## Mus musculus Cytosolic arginine sensor for mTORC1 subunit 2 (Castor2)

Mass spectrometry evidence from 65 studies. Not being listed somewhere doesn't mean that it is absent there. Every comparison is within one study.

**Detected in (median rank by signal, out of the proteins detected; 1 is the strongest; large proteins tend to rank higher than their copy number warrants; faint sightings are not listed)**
• hypothalamus; rank 2100 of 6300 (5 studies, 1400 to 3700)
• pancreatic islets; rank 2600 of 8500 (2 studies, 2000 to 3200)
• midbrain; rank 2400 of 5100 (1 study)
• striatum; rank 2800 of 6500 (2 studies, 2600 to 3100)
• nucleus accumbens; rank 2700 of 5400 (1 study)
• corpus callosum; rank 2700 of 5100 (2 studies, 2600 to 2700)
• MIN6 cells; rank 3800 of 8300 (1 study)
• retina; rank 3500 of 7300 (3 studies, 3300 to 5100)
• spinal cord macrophages; rank 3900 of 8400 (1 study)
• IMG microglial cells; rank 3900 of 8100 (1 study)
• hippocampus; rank 3600 of 6700 (10 studies, middle half 3000 to 4400)
• cerebral cortex; rank 3700 of 6900 (6 studies, 2600 to 4800)
• spinal cord stem cell cultures; rank 3900 of 7700 (1 study)
• thalamus; rank 4200 of 8800 (1 study)
• primary neurons; rank 4300 of 9200 (1 study)
• cerebellum; rank 3600 of 6500 (2 studies, 3500 to 3700)
• brain; rank 3600 of 6600 (17 studies, middle half 3100 to 4400)
• liver; rank 4700 of 11000 (1 study)
• LLC cells; rank 3700 of 5500 (1 study)
• kidney; rank 4400 of 7100 (4 studies, 4100 to 5000)
• hippocampal neurons; rank 4500 of 7300 (2 studies, 4100 to 5000)
• mini-oocytes; rank 4200 of 6000 (1 study)
• Hepa 1-6 cells; rank 4800 of 7800 (1 study)
• cultured microglia; rank 4600 of 7000 (1 study)
• embryonic fibroblasts; rank 5500 of 8800 (1 study)
• visceral adipose tissue; rank 5800 of 8700 (1 study)
• subcutaneous adipose tissue; rank 6000 of 8700 (1 study)

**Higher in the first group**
• splenic CD23+ B cells from mice, purified and stimulated in vitro | TLR9 ligand added vs none, in wild-type B cells stimulated with anti-IgM and anti-CD40 | 2.6-fold (n=4)
• splenic CD23+ B cells from mice, purified and stimulated in vitro | TLR9 ligand added vs none, in Rock1 knockout B cells stimulated with anti-IgM and anti-CD40 | 2.3-fold (n=4)
• pancreas of mice | cerulein-induced acute pancreatitis vs sham | 1.7-fold (n=6)

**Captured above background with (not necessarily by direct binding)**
• biotin-phenol proximity-labeled streptavidin pull-downs from AAV-infected primary mouse cortical neurons | APEX2-CDK3 proximity labeling vs control AAV | 3.2-fold (n=3)

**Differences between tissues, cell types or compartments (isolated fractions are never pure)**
• Mus musculus | kidney vs brain | 1.4-fold lower (n=2)